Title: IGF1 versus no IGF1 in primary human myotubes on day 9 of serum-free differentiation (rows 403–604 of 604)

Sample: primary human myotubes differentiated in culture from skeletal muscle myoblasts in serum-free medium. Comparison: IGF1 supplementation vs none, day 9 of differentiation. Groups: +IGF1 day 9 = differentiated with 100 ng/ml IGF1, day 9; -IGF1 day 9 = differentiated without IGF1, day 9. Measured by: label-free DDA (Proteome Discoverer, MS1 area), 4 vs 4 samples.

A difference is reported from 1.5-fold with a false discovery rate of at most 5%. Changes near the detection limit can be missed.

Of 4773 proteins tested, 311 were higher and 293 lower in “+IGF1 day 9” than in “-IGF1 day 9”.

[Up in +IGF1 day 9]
* Biglycan (BGN)	1.7×, q=0.03
* NADH dehydrogenase [ubiquinone] iron-sulfur protein 7, mitochondrial (NDUFS7)	1.7×, q=0.02
* BAG family molecular chaperone regulator 5 (BAG5)	1.7×, q=0.05
* Coagulation factor XIII A chain (F13A1)	1.7×, q=0.009
* Chondroitin sulfate proteoglycan 4 (CSPG4)	1.7×, q=0.007
* ATP synthase mitochondrial F1 complex assembly factor 2 (ATPAF2)	1.7×, q=0.02
* U5 small nuclear ribonucleoprotein 200 kDa helicase (SNRNP200)	1.7×, q=0.01
* 5'-AMP-activated protein kinase catalytic subunit alpha-2 (PRKAA2)	1.7×, q=0.03
* Troponin C, slow skeletal and cardiac muscles (TNNC1)	1.7×, q=0.005
* cAMP-regulated phosphoprotein 21 (ARPP21)	1.7×, q=0.02
* Ras-related protein Rab-10 (RAB10)	1.7×, q=0.007
* Dedicator of cytokinesis protein 11 (DOCK11)	1.7×, q=0.01
* Sequestosome-1 (SQSTM1)	1.7×, q=0.01
* Kelch-like protein 41 (KLHL41)	1.7×, q=0.01
* Inositol-3-phosphate synthase 1 (ISYNA1)	1.7×, q=0.03
* Intracellular hyaluronan-binding protein 4 (HABP4)	1.7×, q=0.02
* Aldo-keto reductase family 1 member C3 (AKR1C3)	1.7×, q=0.03
* Beta-mannosidase (MANBA)	1.7×, q=0.02
* EARP and GARP complex-interacting protein 1 (EIPR1)	1.7×, q=0.02
* Rootletin (CROCC)	1.7×, q=0.007
* SH3 domain-binding glutamic acid-rich protein (SH3BGR)	1.7×, q=0.005
* Guanine nucleotide-binding protein G(I)/G(S)/G(O) subunit gamma-2 (GNG2)	1.7×, q=0.005
* Transferrin receptor protein 1 (TFRC)	1.7×, q=0.008
* Myopalladin (MYPN)	1.7×, q=0.008
* Large ribosomal subunit protein eL29 (RPL29)	1.7×, q=0.006
* Corrinoid adenosyltransferase MMAB (MMAB)	1.6×, q=0.01
* Junctophilin-1 (JPH1)	1.6×, q=0.03
* Carnosine synthase 1 (CARNS1)	1.6×, q=0.01
* Calcium uniporter regulatory subunit MCUb, mitochondrial (MCUB)	1.6×, q=0.04
* Rho GTPase-activating protein 35 (ARHGAP35)	1.6×, q=0.02
* Dynactin subunit 6 (DCTN6)	1.6×, q=0.04
* Adenylate kinase isoenzyme 1 (AK1)	1.6×, q=0.006
* Ceramide transfer protein (CERT1)	1.6×, q=0.02
* Glycogen debranching enzyme (AGL)	1.6×, q=0.006
* Dipeptidyl peptidase 9 (DPP9)	1.6×, q=0.04
* Desmin (DES)	1.6×, q=0.02
* ADP-ribosylation factor 5 (ARF5)	1.6×, q=0.005
* Vacuole membrane protein 1 (VMP1)	1.6×, q=0.04
* Sphingomyelin phosphodiesterase (SMPD1)	1.6×, q=0.04
* Sarcoplasmic/endoplasmic reticulum calcium ATPase 2 (ATP2A2)	1.6×, q=0.01
* Serine/threonine-protein phosphatase 2A 65 kDa regulatory subunit A beta isoform (PPP2R1B)	1.6×, q=0.02
* Serine/threonine-protein kinase OSR1 (OXSR1)	1.6×, q=0.01
* Glutathione S-transferase 3, mitochondrial (MGST3)	1.6×, q=0.02
* Aspartate aminotransferase, cytoplasmic (GOT1)	1.6×, q=0.009
* NADH dehydrogenase [ubiquinone] 1 beta subcomplex subunit 10 (NDUFB10)	1.6×, q=0.007
* G-protein coupled receptor family C group 5 member B (GPRC5B)	1.6×, q=0.02
* Spartin (SPART)	1.6×, q=0.02
* NADP-dependent malic enzyme (ME1)	1.6×, q=0.007
* Thioredoxin domain-containing protein 9 (TXNDC9)	1.6×, q=0.03
* Aldo-keto reductase family 1 member B15 (AKR1B15)	1.6×, q=0.03
* Dynein light chain Tctex-type 3 (DYNLT3)	1.6×, q=0.005
* Heat shock protein beta-1 (HSPB1)	1.6×, q=0.02
* Alpha-1,3/1,6-mannosyltransferase ALG2 (ALG2)	1.6×, q=0.02
* Heat shock protein beta-2 (HSPB2)	1.6×, q=0.02
* Pescadillo homolog (PES1)	1.6×, q=0.008
* Sorting nexin-7 (SNX7)	1.6×, q=0.04
* Myosin light chain 5 (MYL5)	1.6×, q=0.01
* Cartilage oligomeric matrix protein (COMP)	1.6×, q=0.04
* Dynactin subunit 5 (DCTN5)	1.6×, q=0.05
* CYFIP-related Rac1 interactor B (CYRIB)	1.6×, q=0.01
* Glycogen synthase kinase-3 beta (GSK3B)	1.6×, q=0.01
* Lysosomal alpha-glucosidase (GAA)	1.6×, q=0.01
* Transmembrane protein 9B (TMEM9B)	1.6×, q=0.03
* Large ribosomal subunit protein uL29 (RPL35)	1.6×, q=0.009
* Titin (TTN)	1.6×, q=0.02
* Tubulin beta-2A chain (TUBB2A)	1.6×, q=0.009
* Spectrin beta chain, erythrocytic (SPTB)	1.6×, q=0.03
* Solute carrier family 35 member E1 (SLC35E1)	1.6×, q=0.02
* Prefoldin subunit 2 (PFDN2)	1.6×, q=0.03
* Polypyrimidine tract-binding protein 3 (PTBP3)	1.6×, q=0.02
* Mitochondrial inner membrane protein OXA1L (OXA1L)	1.6×, q=0.01
* Perilipin-3 (PLIN3)	1.6×, q=0.008
* Glutathione peroxidase 7 (GPX7)	1.6×, q=0.01
* NPC intracellular cholesterol transporter 2 (NPC2)	1.5×, q=0.01
* Ubiquitin-conjugating enzyme E2 G1 (UBE2G1)	1.5×, q=0.04
* ATP-citrate synthase (ACLY)	1.5×, q=0.02
* Focadhesin (FOCAD)	1.5×, q=0.03
* Acid ceramidase (ASAH1)	1.5×, q=0.005
* Replication factor C subunit 5 (RFC5)	1.5×, q=0.03
* 3-hydroxyacyl-CoA dehydrogenase type-2 (HSD17B10)	1.5×, q=0.005
* NADH dehydrogenase [ubiquinone] 1 alpha subcomplex subunit 8 (NDUFA8)	1.5×, q=0.02
* Methylosome protein WDR77 (WDR77)	1.5×, q=0.03
* Reticulon-2 (RTN2)	1.5×, q=0.03
* RWD domain-containing protein 1 (RWDD1)	1.5×, q=0.02
* Zinc finger CCCH domain-containing protein 11A (ZC3H11A)	1.5×, q=0.01
* Tetratricopeptide repeat protein 9A (TTC9)	1.5×, q=0.04
* Tropomyosin alpha-3 chain (TPM3)	1.5×, q=0.03
* Mevalonate kinase (MVK)	1.5×, q=0.03
* Phosphopantothenate--cysteine ligase (PPCS)	1.5×, q=0.03
* Acetyl-coenzyme A synthetase, cytoplasmic (ACSS2)	1.5×, q=0.04
* Ubiquitin carboxyl-terminal hydrolase isozyme L3 (UCHL3)	1.5×, q=0.02
* Nuclear mitotic apparatus protein 1 (NUMA1)	1.5×, q=0.01
* Tubulin-specific chaperone A (TBCA)	1.5×, q=0.04
* F-box only protein 30 (FBXO30)	1.5×, q=0.04
* Growth factor receptor-bound protein 2 (GRB2)	1.5×, q=0.02
* Putative phospholipase B-like 2 (PLBD2)	1.5×, q=0.009
* NADH dehydrogenase [ubiquinone] iron-sulfur protein 3, mitochondrial (NDUFS3)	1.5×, q=0.007
* NADH dehydrogenase [ubiquinone] iron-sulfur protein 4, mitochondrial (NDUFS4)	1.5×, q=0.02
* Neutral amino acid transporter A (SLC1A4)	1.5×, q=0.02
* Drebrin-like protein (DBNL)	1.5×, q=0.04
* Protein CDV3 homolog (CDV3)	1.5×, q=0.04
* Large ribosomal subunit protein eL32 (RPL32)	1.5×, q=0.03
* Mitochondrial pyruvate carrier 2 (MPC2)	1.5×, q=0.01
* Fructose-bisphosphate aldolase A (ALDOA)	1.5×, q=0.01
* Copine-2 (CPNE2)	1.5×, q=0.03
* Eukaryotic translation initiation factor 5A-1 (EIF5A)	1.5×, q=0.02
* Integrin beta-1-binding protein 2 (ITGB1BP2)	1.5×, q=0.03
* Small ribosomal subunit protein eS12 (RPS12)	1.5×, q=0.04
* Serine hydrolase BPHL (BPHL)	1.5×, q=0.03
* CCR4-NOT transcription complex subunit 9 (CNOT9)	1.5×, q=0.03

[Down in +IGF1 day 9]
* Actin filament-associated protein 1 (AFAP1)	1.7×, q=0.01
* Olfactomedin-like protein 2B (OLFML2B)	1.7×, q=0.04
* Probable ATP-dependent RNA helicase DDX27 (DDX27)	1.7×, q=0.02
* Bystin (BYSL)	1.7×, q=0.03
* Ras-related protein Rap-2b (RAP2B)	1.7×, q=0.005
* Flotillin-2 (FLOT2)	1.7×, q=0.01
* CDP-diacylglycerol--inositol 3-phosphatidyltransferase (CDIPT)	1.7×, q=0.02
* Lymphokine-activated killer T-cell-originated protein kinase (PBK)	1.7×, q=0.04
* SWI/SNF complex subunit SMARCC2 (SMARCC2)	1.7×, q=0.01
* A-kinase anchor protein 12 (AKAP12)	1.7×, q=0.005
* Reticulon-1 (RTN1)	1.7×, q=0.005
* Transcription factor 4 (TCF4)	1.7×, q=0.05
* Protein PALS2 (PALS2)	1.7×, q=0.02
* N-sulphoglucosamine sulphohydrolase (SGSH)	1.6×, q=0.03
* Anthrax toxin receptor 1 (ANTXR1)	1.6×, q=0.007
* CD166 antigen (ALCAM)	1.6×, q=0.009
* Core histone macro-H2A.2 (MACROH2A2)	1.6×, q=0.02
* Ubiquitin carboxyl-terminal hydrolase 25 (USP25)	1.6×, q=0.02
* Cyclin-dependent kinase 18 (CDK18)	1.6×, q=0.02
* SH2 domain-containing protein 4A (SH2D4A)	1.6×, q=0.01
* Dihydropyrimidinase-related protein 5 (DPYSL5)	1.6×, q=0.02
* SLIT-ROBO Rho GTPase-activating protein 1 (SRGAP1)	1.6×, q=0.02
* Sarcosine dehydrogenase, mitochondrial (SARDH)	1.6×, q=0.01
* Exportin-2 (CSE1L)	1.6×, q=0.005
* Flotillin-1 (FLOT1)	1.6×, q=0.01
* Protein S100-A10 (S100A10)	1.6×, q=0.007
* Bisphosphoglycerate mutase (BPGM)	1.6×, q=0.03
* Vacuolar protein sorting-associated protein 53 homolog (VPS53)	1.6×, q=0.009
* Caveolae-associated protein 1 (CAVIN1)	1.6×, q=0.005
* U1 small nuclear ribonucleoprotein C (SNRPC)	1.6×, q=0.02
* Ubiquitin-conjugating enzyme E2 Z (UBE2Z)	1.6×, q=0.04
* Monocarboxylate transporter 4 (SLC16A3)	1.6×, q=0.006
* CD82 antigen (CD82)	1.6×, q=0.009
* CD109 antigen (CD109)	1.6×, q=0.04
* Gamma-interferon-inducible protein 16 (IFI16)	1.6×, q=0.005
* Multidrug resistance-associated protein 1 (ABCC1)	1.6×, q=0.02
* Integrin beta-3 (ITGB3)	1.6×, q=0.01
* FYVE, RhoGEF and PH domain-containing protein 4 (FGD4)	1.6×, q=0.01
* Spectrin beta chain, non-erythrocytic 1 (SPTBN1)	1.6×, q=0.006
* Cell growth-regulating nucleolar protein (LYAR)	1.6×, q=0.03
* Methyl-CpG-binding protein 2 (MECP2)	1.6×, q=0.03
* High mobility group protein B1 (HMGB1)	1.6×, q=0.02
* Caveolae-associated protein 2 (CAVIN2)	1.6×, q=0.007
* Guanine nucleotide-binding protein G(i) subunit alpha-3 (GNAI3)	1.6×, q=0.009
* Serine protease HTRA1 (HTRA1)	1.6×, q=0.005
* Collagen triple helix repeat-containing protein 1 (CTHRC1)	1.6×, q=0.03
* FAS-associated factor 2 (FAF2)	1.6×, q=0.007
* Leucine-rich repeat-containing protein 57 (LRRC57)	1.6×, q=0.03
* Ubiquitin carboxyl-terminal hydrolase 11 (USP11)	1.6×, q=0.02
* Cap-specific mRNA (nucleoside-2'-O-)-methyltransferase 1 (CMTR1)	1.6×, q=0.007
* Serine protease HTRA3 (HTRA3)	1.6×, q=0.03
* Plasma membrane ascorbate-dependent reductase CYBRD1 (CYBRD1)	1.6×, q=0.009
* Stearoyl-CoA desaturase (SCD)	1.6×, q=0.01
* Mesoderm-specific transcript homolog protein (MEST)	1.6×, q=0.01
* Aldehyde dehydrogenase 1A1 (ALDH1A1)	1.6×, q=0.01
* Prolyl 3-hydroxylase OGFOD1 (OGFOD1)	1.6×, q=0.04
* Disks large homolog 1 (DLG1)	1.6×, q=0.01
* Guanine nucleotide-binding protein subunit alpha-11 (GNA11)	1.6×, q=0.02
* Histone H4 (H4C1)	1.6×, q=0.01
* Receptor expression-enhancing protein 3 (REEP3)	1.6×, q=0.02
* Zinc finger CCCH-type antiviral protein 1-like (ZC3HAV1L)	1.6×, q=0.05
* LRRN4 C-terminal-like protein (LRRN4CL)	1.5×, q=0.02
* Histone H3.1 (H3C1)	1.5×, q=0.04
* Heme oxygenase 2 (HMOX2)	1.5×, q=0.006
* Ketosamine-3-kinase (FN3KRP)	1.5×, q=0.01
* Coactosin-like protein (COTL1)	1.5×, q=0.008
* Kynurenine--oxoglutarate transaminase 3 (KYAT3)	1.5×, q=0.02
* Rab GDP dissociation inhibitor alpha (GDI1)	1.5×, q=0.01
* ER membrane protein complex subunit 5 (MMGT1)	1.5×, q=0.02
* Alpha-sarcoglycan (SGCA)	1.5×, q=0.005
* Ribosome biogenesis protein BOP1 (BOP1)	1.5×, q=0.04
* Actin, cytoplasmic 2 (ACTG1)	1.5×, q=0.005
* Synaptophysin-like protein 1 (SYPL1)	1.5×, q=0.007
* Cadherin-11 (CDH11)	1.5×, q=0.01
* Keratin, type II cytoskeletal 8 (KRT8)	1.5×, q=0.01
* Neutral amino acid transporter B(0) (SLC1A5)	1.5×, q=0.02
* Switch-associated protein 70 (SWAP70)	1.5×, q=0.01
* Syntaxin-4 (STX4)	1.5×, q=0.02
* Serine/threonine-protein kinase D1 (PRKD1)	1.5×, q=0.05
* RNA-binding motif, single-stranded-interacting protein 1 (RBMS1)	1.5×, q=0.01
* Tumor necrosis factor receptor type 1-associated DEATH domain protein (TRADD)	1.5×, q=0.02
* Histone H3.2 (H3C15)	1.5×, q=0.01
* Integrin beta-5 (ITGB5)	1.5×, q=0.04
* Uveal autoantigen with coiled-coil domains and ankyrin repeats (UACA)	1.5×, q=0.01
* Pleckstrin homology domain-containing family O member 2 (PLEKHO2)	1.5×, q=0.03
* Lipid droplet-regulating VLDL assembly factor AUP1 (AUP1)	1.5×, q=0.05
* Neurotrimin (NTM)	1.5×, q=0.01
* Amino acid transporter heavy chain SLC3A2 (SLC3A2)	1.5×, q=0.01
* Junctional adhesion molecule B (JAM2)	1.5×, q=0.008
* Beta-2-syntrophin (SNTB2)	1.5×, q=0.03
* Drebrin (DBN1)	1.5×, q=0.005
* DNA damage-binding protein 2 (DDB2)	1.5×, q=0.008